**Macaca mulatta Succinate--CoA ligase [ADP-forming] subunit beta, mitochondrial (SUCLA2)**

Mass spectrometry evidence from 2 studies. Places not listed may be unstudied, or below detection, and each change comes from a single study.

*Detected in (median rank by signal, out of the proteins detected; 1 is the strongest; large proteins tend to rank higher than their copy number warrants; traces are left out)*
- hypothalamus [no. 200 of 6100 (1 study)]
- heart [no. 160 of 3300 (1 study)]
- superior temporal gyrus [no. 240 of 6000 (1 study)]
- supramarginal gyrus [no. 240 of 6200 (1 study)]
- frontal pole [no. 290 of 6000 (1 study)]
- hippocampus [no. 320 of 5800 (1 study)]
- skeletal muscle [no. 230 of 2000 (1 study)]
- adrenal gland [no. 450 of 7100 (1 study)]
- kidney [no. 410 of 5900 (1 study)]
- pituitary gland [no. 560 of 7200 (1 study)]
- thymus [no. 600 of 6800 (1 study)]
- primary visual cortex [no. 280 of 1200 (1 study)]
- entorhinal cortex [no. 290 of 1300 (1 study)]
- thyroid gland [no. 650 of 5000 (1 study)]
- pancreas [no. 700 of 5300 (1 study)]
- dorsolateral prefrontal cortex [no. 350 of 1100 (1 study)]
- duodenum [no. 840 of 5900 (1 study)]
- stomach [no. 980 of 6600 (1 study)]
- fallopian tube [no. 960 of 6400 (1 study)]
- ileocecum [no. 950 of 5300 (1 study)]
- uterus [no. 1000 of 4800 (1 study)]
- facial skin [no. 870 of 3400 (1 study)]
- spleen [no. 1200 of 6400 (1 study)]
- cecum [no. 1300 of 6500 (1 study)]
- carotid artery [no. 1100 of 4500 (1 study)]
- lung [no. 1300 of 6200 (1 study)]
- aortic arch [no. 1100 of 4800 (1 study)]
- femoral artery [no. 1100 of 3500 (1 study)]
- ovary [no. 1200 of 4400 (1 study)]
- skin of back [no. 1400 of 5300 (1 study)]
- femoral vein [no. 1300 of 3300 (1 study)]
- liver [no. 1600 of 4900 (1 study)]